# TG 20:0_32:0

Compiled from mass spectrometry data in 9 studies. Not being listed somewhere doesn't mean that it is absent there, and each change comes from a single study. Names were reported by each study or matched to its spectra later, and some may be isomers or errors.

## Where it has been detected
  blood plasma (Homo sapiens) [3 studies]
  blood serum (Homo sapiens) [1 study]
  umbilical cord blood plasma (Homo sapiens) [1 study]
  MCF-7 cells (Homo sapiens) [1 study]
  T-47D cells (Homo sapiens) [1 study]
  A549 cells (Homo sapiens) [1 study]
  bone marrow-derived macrophages (Mus musculus) [1 study]
  liver (Mus musculus) [1 study]

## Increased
  bone marrow-derived macrophages from male C57BL/6J mice | TLR3 ligand (48 h) vs no ligand, both preloaded with acetylated LDL | 3.1x (n=4)
  bone marrow-derived macrophages from male C57BL/6J mice | TLR4 ligand (48 h) vs no ligand, both preloaded with acetylated LDL | 2.5x (n=4)
  bone marrow-derived macrophages from male C57BL/6J mice | TLR7 ligand (48 h) vs no ligand, both preloaded with acetylated LDL | 1.6x (n=4)
  bone marrow-derived macrophages differentiated in culture from C57BL/6J mice | TLR2 ligand (24 h) vs untreated | 2.3x (n=4)
  bone marrow-derived macrophages differentiated in culture from C57BL/6J mice | TLR3 ligand (24 h) vs untreated | 1.9x (n=4)
  bone marrow-derived macrophages differentiated in culture from C57BL/6J mice | TLR4 ligand (24 h) vs untreated | 3.3x (n=4)
  bone marrow-derived macrophages differentiated in culture from C57BL/6J mice | TLR7 ligand (24 h) vs untreated | 2.4x (n=4); this study has 6 more such comparisons
  bone marrow-derived macrophages from C57BL/6J mice | TLR3 ligand (48 h) vs untreated, TRIF knockout | quantified only in TRIFKO TLR3 (n=4)
  bone marrow-derived macrophages from C57BL/6J mice | TLR2 ligand (48 h) vs untreated | 3.8x (n=4)
  bone marrow-derived macrophages from C57BL/6J mice | TLR3 ligand (48 h) vs untreated | 26x (n=4)
  bone marrow-derived macrophages from C57BL/6J mice | TLR4 ligand (48 h) vs untreated | 28x (n=4)
  bone marrow-derived macrophages from C57BL/6J mice | TLR7 ligand (48 h) vs untreated | 17x (n=4); this study has 2 more such comparisons
  bone marrow-derived macrophages from C57BL/6J mice, wild-type | interferon-beta vs untreated | 2.1x (n=4)
  bone marrow-derived macrophages from C57BL/6J mice, wild-type | TLR3 ligand vs untreated | 10x (n=4)
  bone marrow-derived macrophages from C57BL/6J mice, wild-type | TLR4 ligand vs untreated | 12x (n=4)
  bone marrow-derived macrophages from C57BL/6J mice, wild-type | TLR4 ligand plus interferon-gamma vs untreated | 13x (n=4); this study has 3 more such comparisons
  human MCF-7 breast cancer cells | giredestrant (1 nM, 7 days) vs DMSO | 2.1x (n=4)
  human MCF-7 breast cancer cells | palbociclib (200 nM, 7 days) vs DMSO | 2x (n=4)
  human MCF-7 breast cancer cells | giredestrant plus palbociclib (7 days) vs DMSO | 4.9x (n=4)

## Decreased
  human T-47D breast cancer cells | giredestrant (1 nM, 7 days) vs DMSO | 1.6x (n=4)
  human T-47D breast cancer cells | giredestrant plus palbociclib (7 days) vs DMSO | 2x (n=4)